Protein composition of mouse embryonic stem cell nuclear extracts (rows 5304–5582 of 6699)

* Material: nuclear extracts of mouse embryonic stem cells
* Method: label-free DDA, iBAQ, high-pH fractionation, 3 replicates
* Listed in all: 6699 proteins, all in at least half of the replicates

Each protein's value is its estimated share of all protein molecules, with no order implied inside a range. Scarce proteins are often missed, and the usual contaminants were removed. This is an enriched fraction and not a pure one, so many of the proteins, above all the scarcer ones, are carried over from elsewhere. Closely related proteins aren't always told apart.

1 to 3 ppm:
Gene	Name	Annotated in
5730455P16Rik	Protein Njmu-R1	
Abcc5	ATP-binding cassette sub-family C member 5	basolateral cell membrane and Golgi
Abcf3	ATP-binding cassette sub-family F member 3	
Abraxas2	BRISC complex subunit Abraxas 2	cytoplasm and nucleus
Acaca	Acetyl-CoA carboxylase 1	cytoplasm and cytosol
Acot7	Cytosolic acyl coenzyme A thioester hydrolase	cytoplasm and cytosol
Acox1	Peroxisomal acyl-coenzyme A oxidase 1	peroxisome
Acsl1	Long-chain-fatty-acid--CoA ligase 1	mitochondrion and peroxisome
Acy1	Aminoacylase-1	cytoplasm
Adam17	Disintegrin and metalloproteinase domain-containing protein 17	cell membrane and secreted
Adi1	Acireductone dioxygenase	cytoplasm and nucleus
Adipor1	Adiponectin receptor protein 1	cell membrane
Aggf1	Angiogenic factor with G patch and FHA domains 1	cytoplasm and secreted
Agpat1	1-acyl-sn-glycerol-3-phosphate acyltransferase alpha	endoplasmic reticulum
Agpat2	1-acyl-sn-glycerol-3-phosphate acyltransferase beta	endoplasmic reticulum
Ahcyl1	S-adenosylhomocysteine hydrolase-like protein 1	endoplasmic reticulum and cytoplasm
Ahsa2	Activator of 90 kDa heat shock protein ATPase homolog 2	
Alas1	5-aminolevulinate synthase, non-specific, mitochondrial	mitochondrion
Aldh4a1	Delta-1-pyrroline-5-carboxylate dehydrogenase, mitochondrial	mitochondrion
Alms1	Centrosome-associated protein ALMS1	cytoplasm and cytoskeleton
Ammecr1	Nuclear protein AMMECR1	nucleus
Angel2	Protein angel homolog 2	
Ano10	Anoctamin-10	cell membrane
Antkmt	Adenine nucleotide translocase lysine N-methyltransferase	mitochondrion
Ap1m2	AP-1 complex subunit mu-2	Golgi and cytoplasmic vesicle
Ap1s2	AP complex subunit sigma	
Arfgef2	Brefeldin A-inhibited guanine nucleotide-exchange protein 2	cytoplasm and membrane
Arhgap22	Rho GTPase-activating protein 22	cytoplasm and nucleus
Arl3	ADP-ribosylation factor-like protein 3	Golgi and cytoplasm
Asap2	Arf-GAP with SH3 domain, ANK repeat and PH domain-containing protein 2	cytoplasm and Golgi
Atp11b	Phospholipid-transporting ATPase IF	recycling endosome membrane and early endosome
Atp13a3	Polyamine-transporting ATPase 13A3	recycling endosome membrane and early endosome membrane
Atp6v0a4	V-type proton ATPase 116 kDa subunit a 4	apical cell membrane and basolateral cell membrane
Atp7a	Copper-transporting ATPase 1	
Atxn1l	Ataxin-1-like	nucleus and cell projection
B4galt3	Beta-1,4-galactosyltransferase 3	Golgi
Bahcc1	BAH and coiled-coil domain-containing protein 1	
Baiap2l1	BAR/IMD domain-containing adapter protein 2-like 1	cytoplasm and cytoskeleton
Bcl10	B-cell lymphoma/leukemia 10	cytoplasm and membrane raft
Bicd1	Protein bicaudal D homolog 1	Golgi
Btbd18	BTB/POZ domain-containing protein 18	nucleus
Btbd9	BTB/POZ domain-containing protein 9	
Btg3	Protein BTG3	
Camk2b	Calcium/calmodulin-dependent protein kinase type II subunit beta	cytoplasm and cytoskeleton
Capn2	Calpain-2 catalytic subunit	cytoplasm and cell membrane
Caskin2	Caskin-2	cytoplasm
Cavin1	Caveolae-associated protein 1	membrane and caveola
Cbl	E3 ubiquitin-protein ligase CBL	cytoplasm and cell membrane
Ccdc186	Coiled-coil domain-containing protein 186	
Ccdc191	Coiled-coil domain containing 191	
Ccpg1	Cell cycle progression protein 1	cytoplasmic granule membrane
Cd109	CD109 antigen	cell membrane
Cdh3	Cadherin-3	cell membrane
Cdk5	Cyclin-dependent kinase 5	nucleus and cytoplasm
Cep162	Centrosomal protein of 162 kDa	cytoplasm and cytoskeleton
Cep76	Centrosomal protein of 76 kDa	cytoplasm and cytoskeleton
Cgref1	Cell growth regulator with EF hand domain protein 1	secreted
Cluap1	Clusterin-associated protein 1	cell projection and cilium
Cnnm2	Metal transporter CNNM2	cell membrane
Cog1	Conserved oligomeric Golgi complex subunit 1	Golgi
Cog7	Conserved oligomeric Golgi complex subunit 7	Golgi
Cox4i2	Cytochrome c oxidase subunit 4 isoform 2, mitochondrial	mitochondrion
Cpeb4	Cytoplasmic polyadenylation element-binding protein 4	cytoplasm and cell projection
Cyfip2	Cytoplasmic FMR1-interacting protein 2	cytoplasm and nucleus
Czib	CXXC motif containing zinc binding protein	
D1Pas1	Putative ATP-dependent RNA helicase Pl10	
Dab2ip	Disabled homolog 2-interacting protein	cytoplasm and cell membrane
Dip2c	Dip2c protein	
Dipk2a	Divergent protein kinase domain 2A	Golgi and cytoplasmic vesicle
Dmd	Dystrophin	cell membrane and sarcolemma
Dnaaf5	Dynein axonemal assembly factor 5	cytoplasm and cytoplasmic granule
Dock9	Dedicator of cytokinesis protein 9	endomembrane system
Dph6	Diphthine--ammonia ligase	
Dpysl2	Dihydropyrimidinase-related protein 2	cytoplasm and cytosol
Dpysl3	Dihydropyrimidinase-related protein 3	cytoplasm and cell projection
Dse	Dermatan-sulfate epimerase	endoplasmic reticulum and Golgi
Eci1	Enoyl-CoA delta isomerase 1, mitochondrial	mitochondrion
Eipr1	EARP and GARP complex-interacting protein 1	Golgi
Elf3	ETS-related transcription factor Elf-3	cytoplasm and nucleus
Elmo2	Engulfment and cell motility protein 2	cytoplasm and cytosol
Ephx2	Bifunctional epoxide hydrolase 2	cytoplasm and peroxisome
Ercc6	DNA excision repair protein ERCC-6	nucleus and chromosome
Esyt2	Extended synaptotagmin-2	cell membrane and endoplasmic reticulum
Evi5	Ecotropic viral integration site 5 protein	nucleus and cytoplasm
Ext2	Exostosin-2	Golgi and endoplasmic reticulum
Fbxo34	F-box only protein 34	
Fbxo42	F-box only protein 42	
Fcho2	F-BAR domain only protein 2	membrane and clathrin-coated pit
Fem1b	Protein fem-1 homolog B	cytoplasm and nucleus
Fhip1b	FHF complex subunit HOOK-interacting protein 1B	
Firrm	FIGNL1-interacting regulator of recombination and mitosis	chromosome and centromere
Flcn	Folliculin	lysosome and cytoplasm
Foxj2	Forkhead box protein J2	nucleus
Foxr1	Forkhead box protein R1	nucleus and cytoplasm
Frs2	Fibroblast growth factor receptor substrate 2	membrane
Ftsj1	tRNA (cytidine(32)/guanosine(34)-2'-O)-methyltransferase	cytoplasm and nucleus
Ggcx	Vitamin K-dependent gamma-carboxylase	endoplasmic reticulum
Gid4	Glucose-induced degradation protein 4 homolog	
Gins1	DNA replication complex GINS protein PSF1	nucleus and chromosome
Git2	ARF GTPase-activating protein GIT2	
Gjb5	Gap junction beta-5 protein	cell membrane and cell junction
Gli3	Transcriptional activator GLI3	nucleus and cytoplasm
Glul	Glutamine synthetase	cytoplasm and cytosol
Gm17655	Predicted gene, 17655	
Gm49359	Zinc finger protein 935	
Gmcl1	Germ cell-less protein-like 1	nucleus
Gnai1	Guanine nucleotide-binding protein G(i) subunit alpha-1	nucleus and cytoplasm
Gpr107	Protein GPR107	cell membrane and Golgi
Grpel2	GrpE protein homolog 2, mitochondrial	mitochondrion
Gsto1	Glutathione S-transferase omega-1	cytoplasm and cytosol
Gtpbp3	5-taurinomethyluridine-[tRNA] synthase subunit GTPB3, mitochondrial	mitochondrion
Gtpbp6	Putative GTP-binding protein 6	
Habp4	Intracellular hyaluronan-binding protein 4	nucleus and cytoplasm
Hdhd5	Haloacid dehalogenase-like hydrolase domain-containing 5	
Hibadh	3-hydroxyisobutyrate dehydrogenase, mitochondrial	mitochondrion
Homer3	Homer protein homolog 3	cytoplasm and postsynaptic density
Hspg2	Basement membrane-specific heparan sulfate proteoglycan core protein	secreted and extracellular space
Hus1	Checkpoint protein HUS1	nucleus and cytoplasm
Hyls1	Centriolar and ciliogenesis-associated protein HYLS1	cytoplasm and cell projection
Inpp5a	Inositol polyphosphate-5-phosphatase A	cell membrane and cell projection
Irf1	Interferon regulatory factor 1	nucleus and cytoplasm
Itfg2	KICSTOR complex protein ITFG2	lysosome
Jcad	Junctional cadherin 5-associated protein	cell junction and adherens junction
Kbtbd8	Kelch repeat and BTB domain-containing protein 8	cytoplasm and cytoskeleton
Kctd15	BTB/POZ domain-containing protein KCTD15	nucleus
Kics2	KICSTOR subunit 2	lysosome
L2hgdh	L-2-hydroxyglutarate dehydrogenase, mitochondrial	mitochondrion
Lancl2	LanC-like protein 2	nucleus and cytoplasm
Lmbrd2	G-protein coupled receptor-associated protein LMBRD2	cell membrane
Lnpep	Leucyl-cystinyl aminopeptidase	cell membrane and endomembrane system
Lrrc34	Leucine-rich repeat-containing protein 34	nucleus and nucleolus
Lrrcc1	Leucine-rich repeat and coiled-coil domain-containing protein 1	cytoplasm and cytoskeleton
Lypla2	Acyl-protein thioesterase 2	cytoplasm
Mafk	Transcription factor MafK	nucleus
Man2b1	Lysosomal alpha-mannosidase	lysosome
Map1a	Microtubule-associated protein 1A	cytoplasm and cytoskeleton
Map3k7	Mitogen-activated protein kinase kinase kinase 7	cytoplasm and cell membrane
Map4k1	Mitogen-activated protein kinase kinase kinase kinase 1	
Mapkap1	Target of rapamycin complex 2 subunit MAPKAP1	cell membrane and endoplasmic reticulum
Mboat2	Membrane-bound glycerophospholipid O-acyltransferase 2	endoplasmic reticulum
Mcrip2	MAPK regulated corepressor interacting protein 2	cytoplasm and stress granule
Mdm4	Protein Mdm4	nucleus
Mea1	Male-enhanced antigen 1	
Mettl17	Ribosome assembly protein METTL17, mitochondrial	mitochondrion
Mex3c/Mex3b	RNA-binding E3 ubiquitin-protein ligase MEX3C	nucleus and cytoplasm
Mfge8	Lactadherin	membrane and secreted
Mib2	E3 ubiquitin-protein ligase MIB2	cytoplasm and endosome
Mical1	[F-actin]-monooxygenase MICAL1	cytoplasm and cytoskeleton
Micu2	Calcium uptake protein 2, mitochondrial	mitochondrion
Micu3	Calcium uptake protein 3, mitochondrial	mitochondrion
Mink1	Misshapen-like kinase 1	cytoplasm and postsynaptic density
Mlst8	Target of rapamycin complex subunit LST8	lysosome and cytoplasm
Mms19	MMS19 nucleotide excision repair protein homolog	nucleus and cytoplasm
Mocs3	Adenylyltransferase and sulfurtransferase MOCS3	cytoplasm and cytosol
Mospd3	Motile sperm domain-containing protein 3	membrane
Mpdz	Multiple PDZ domain protein	cell membrane and apical cell membrane
Msl2	E3 ubiquitin-protein ligase MSL2	nucleus and chromosome
Mtmr9	Myotubularin-related protein 9	cytoplasm and cell projection
Myo1e	Unconventional myosin-Ie	cytoplasm and cell junction
Nck2	Cytoplasmic protein NCK2	cytoplasm and endoplasmic reticulum
Ncoa2	Nuclear receptor coactivator 2	nucleus
Ndrg3	Protein NDRG3	
Net1	Neuroepithelial cell-transforming gene 1 protein	cytoplasm and nucleus
Niban2	Protein Niban 2	cytoplasm and cytosol
Nme6	Nucleoside diphosphate kinase 6	
Npc1	NPC intracellular cholesterol transporter 1	late endosome membrane and lysosome
Nr2f6	Nuclear receptor subfamily 2 group F member 6	nucleus
Nrif1	Neurotrophin receptor-interacting factor 1	cytoplasm and nucleus
Nt5c	5'(3')-deoxyribonucleotidase, cytosolic type	cytoplasm
Nt5c2	Cytosolic purine 5'-nucleotidase	cytoplasm and cytosol
Nt5c3b	7-methylguanosine phosphate-specific 5'-nucleotidase	cytoplasm
Nus1	Dehydrodolichyl diphosphate synthase complex subunit Nus1	endoplasmic reticulum
Oip5	Protein Mis18-beta	nucleus and chromosome
Osgep	tRNA N6-adenosine threonylcarbamoyltransferase	cytoplasm and nucleus
P4ha1	Prolyl 4-hydroxylase subunit alpha-1	endoplasmic reticulum
Pank2	Pantothenate kinase 2, mitochondrial	cytoplasm and cytosol
Phf20l1	PHD finger protein 20-like protein 1	nucleus
Piga	Phosphatidylinositol N-acetylglucosaminyltransferase subunit A	endoplasmic reticulum
Pmm2	Phosphomannomutase 2	cytoplasm
Polr2m	DNA-directed RNA polymerase II subunit GRINL1A	nucleus
Pomt2	Protein O-mannosyl-transferase 2	endoplasmic reticulum
Ppcs	Phosphopantothenate--cysteine ligase	
Ppp1r35	Protein phosphatase 1 regulatory subunit 35	cytoplasm and cytoskeleton
Ppp4r3b	Serine/threonine-protein phosphatase 4 regulatory subunit 3B	cytoplasm and cytoskeleton
Ppt1	Palmitoyl-protein thioesterase 1	lysosome and secreted
Prep	Prolyl endopeptidase	cytoplasm
Prkar2b	cAMP-dependent protein kinase type II-beta regulatory subunit	cytoplasm and cell membrane
Prmt7	Protein arginine N-methyltransferase 7	cytoplasm and cytosol
Prr14l	Proline rich 14-like	
Psmd10	26S proteasome non-ATPase regulatory subunit 10	cytoplasm and nucleus
Psmf1	Proteasome inhibitor PI31 subunit	cytoplasm and endoplasmic reticulum
Q91Z58	Uncharacterized protein C6orf132 homolog	
Rab3gap1	Rab3 GTPase-activating protein catalytic subunit	cytoplasm and endoplasmic reticulum
Rabgef1	Rab5 GDP/GTP exchange factor	cytoplasm and early endosome
Rabif	Guanine nucleotide exchange factor MSS4	
Rad51d	DNA repair protein RAD51 homolog 4	nucleus and chromosome
Rap1gds1	Rap1 GTPase-GDP dissociation stimulator 1	cytoplasm and cytosol
Rasa2	Ras GTPase-activating protein 2	cell membrane
Rasa3	Ras GTPase-activating protein 3	
Rnf10	E3 ubiquitin-protein ligase RNF10	cytoplasm and nucleus
Rnf126	E3 ubiquitin-protein ligase RNF126	cytoplasm and nucleus
Rpap1	RNA polymerase II-associated protein 1	nucleus
Sbf1	Myotubularin-related protein 5	cytoplasm and perinuclear region
Scp2	Sterol carrier protein 2	cytoplasm and peroxisome
Sec14l1	SEC14-like protein 1	cytoplasm and Golgi
Shroom4	Protein Shroom4	cytoplasm and cytoskeleton
Slc25a33	Solute carrier family 25 member 33	mitochondrion
Slc39a10	Zinc transporter ZIP10	cell membrane and apical cell membrane
Slfn9	Schlafen family member 9	cytoplasm
Smad5	Mothers against decapentaplegic homolog 5	cytoplasm and nucleus
Smg1	Serine/threonine-protein kinase SMG1	nucleus and cytoplasm
Smpd2	Sphingomyelin phosphodiesterase 2	cell membrane
Smyd2	N-lysine methyltransferase SMYD2	cytoplasm and cytosol
Snupn	Snurportin-1	nucleus and cytoplasm
Snx1	Sorting nexin-1	endosome membrane and Golgi
Snx4	Sorting nexin-4	early endosome and early endosome membrane
Sox12	Transcription factor SOX-12	nucleus
Src	Proto-oncogene tyrosine-protein kinase Src	cell membrane and mitochondrion
Srebf1	Sterol regulatory element-binding protein 1	endoplasmic reticulum and Golgi
Stard3nl	STARD3 N-terminal-like protein	late endosome membrane
Stat1	Signal transducer and activator of transcription 1	cytoplasm and nucleus
Syne2	Nesprin-2	nucleus and sarcoplasmic reticulum membrane
Tab3	TGF-beta-activated kinase 1 and MAP3K7-binding protein 3	
Tagln	Transgelin	cytoplasm
Talpid3	Protein TALPID3	cytoplasm and cytoskeleton
Tcirg1	V-type proton ATPase subunit a	
Tex14	Inactive serine/threonine-protein kinase TEX14	cytoplasm and midbody
Tex261	Protein TEX261	membrane
Tmem106b	Transmembrane protein 106B	late endosome membrane and lysosome
Tmem38b	Trimeric intracellular cation channel type B	endoplasmic reticulum
Tmem63b	Mechanosensitive cation channel TMEM63B	cell membrane and endoplasmic reticulum
Tnk2	Activated CDC42 kinase 1	cell membrane and nucleus
Tnrc6a	Trinucleotide repeat-containing gene 6A protein	cytoplasm and p-body
Tpst2	Protein-tyrosine sulfotransferase 2	Golgi
Trabd	TraB domain-containing protein	
Trappc3	Trafficking protein particle complex subunit 3	Golgi and endoplasmic reticulum
Troap	Tastin	cytoplasm
Trpc2	Short transient receptor potential channel 2	membrane
Trub2	Pseudouridylate synthase TRUB2, mitochondrial	mitochondrion
Tsn	Translin	cytoplasm and nucleus
Tspyl1	Testis-specific Y-encoded-like protein 1	nucleus and nucleolus
Tsr3	18S rRNA aminocarboxypropyltransferase	cytoplasm
Tst	Thiosulfate sulfurtransferase	mitochondrion
Ttc19	Tetratricopeptide repeat protein 19, mitochondrial	mitochondrion
Ttc3	E3 ubiquitin-protein ligase TTC3	nucleus and cytoplasm
Ttc7b	Tetratricopeptide repeat protein 7B	cytoplasm and cytosol
Ttc9c	Tetratricopeptide repeat protein 9C	
Ttll4	Tubulin monoglutamylase TTLL4	cytoplasm and cell projection
Tubgcp6	Gamma-tubulin complex component 6	cytoplasm and cytoskeleton
Ube2j1	Ubiquitin-conjugating enzyme E2 J1	endoplasmic reticulum
Ubl4a	Ubiquitin-like protein 4A	cytoplasm and cytosol
Unc119	Protein unc-119 homolog A	cytoplasm and cytoskeleton
Usp46/Usp12	Ubiquitin carboxyl-terminal hydrolase 46	cytoplasm
Vamp2	Vesicle-associated membrane protein 2	cytoplasmic vesicle and secretory vesicle
Vangl2	Vang-like protein 2	cell membrane
Vcpip1	Deubiquitinating protein VCPIP1	nucleus and cytoplasm
Vps13a	Intermembrane lipid transfer protein VPS13A	mitochondrion and endoplasmic reticulum
Vps37a	Vacuolar protein sorting-associated protein 37A	late endosome membrane and nucleus
Vps54	Vacuolar protein sorting-associated protein 54	Golgi and membrane
Vti1a	Vesicle transport through interaction with t-SNAREs homolog 1A	Golgi
Wrap73	WD repeat-containing protein WRAP73	cytoplasm and cytoskeleton
Xxylt1	Xyloside xylosyltransferase 1	endoplasmic reticulum
Xylt2	Xylosyltransferase 2	Golgi and secreted
Yipf3	Protein YIPF3	cell membrane and Golgi
Zfat	Zinc finger protein ZFAT	nucleus and cytoplasm
Zfp273	Zinc finger protein 271	
Zfp36l2	mRNA decay activator protein ZFP36L2	nucleus and cytoplasm
Zfp449	Zinc finger protein 449	
Zfp644	Zinc finger protein 644	
Zfp820	Zinc finger protein 820	
Zfp869	Zinc finger protein 869	
Zfp940	Zinc finger protein 940	
Zfp955a	Zinc finger protein 422, related sequence 1	
Zfp995	Zinc finger protein 995	
Znf445	Zinc finger protein 445	nucleus
Znf653	Zinc finger protein 653	nucleus
Znf800	Zinc finger protein 800	nucleus
Zscan20	Zinc finger and SCAN domain-containing protein 20	nucleus
Zscan4d	Zinc finger and SCAN domain containing protein 4D	nucleus and chromosome